Title: Uncharacterized protein (TCDM_07480) in Trypanosoma cruzi

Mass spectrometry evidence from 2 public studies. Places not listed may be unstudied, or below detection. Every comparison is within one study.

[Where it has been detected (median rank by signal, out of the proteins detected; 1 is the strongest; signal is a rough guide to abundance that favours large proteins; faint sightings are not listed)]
• cultured cells (Trypanosoma cruzi with Rattus norvegicus)  #760 of 3100 (1 study)
• cultured cells  #1100 of 3400 (2 studies, 820 to 1300)

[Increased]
• metacyclic trypomastigotes vs epimastigotes — Trypanosoma cruzi Sylvio X10 metacyclic trypomastigotes purified from culture vs Trypanosoma cruzi Sylvio X10 epimastigotes from axenic culture — 1.7x (n=4)